Title: BT_2430 (Hexokinase type III) in Bacteroides thetaiotaomicron

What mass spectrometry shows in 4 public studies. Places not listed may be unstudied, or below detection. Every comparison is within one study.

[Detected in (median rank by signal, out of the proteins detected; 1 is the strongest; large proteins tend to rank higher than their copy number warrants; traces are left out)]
- cultured cells (Bacteroides thetaiotaomicron with Agathobacter rectalis) — no. 320 of 2000 (1 study)
- cultured cells — no. 630 of 1900 (4 studies, 450 to 1300)

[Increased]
- egg-white protein vs glucose as sole carbon source [Bacteroides thetaiotaomicron VPI-5482 cultures in minimal medium]: 3.1× (n=3)
- mucin vs glucose as sole carbon source [Bacteroides thetaiotaomicron VPI-5482 cultures in minimal medium]: 2.6× (n=3)
- soy protein vs glucose as sole carbon source [Bacteroides thetaiotaomicron VPI-5482 cultures in minimal medium]: 2.6× (n=3)
- egg-white protein vs yeast protein as sole carbon source [Bacteroides thetaiotaomicron VPI-5482 cultures in minimal medium]: 1.9× (n=4)
- co-culture with Agathobacter rectalis vs mono-culture [Bacteroides thetaiotaomicron grown anaerobically in mGAM medium]: 1.5× (n=4)
- BT1221 (G6PDH) deletion vs wild type [whole cells of Bacteroides thetaiotaomicron VPI-5482]: 3.4× (n=6)
- rokA (glucokinase) deletion vs wild type [whole cells of Bacteroides thetaiotaomicron VPI-5482]: 2.4× (n=5)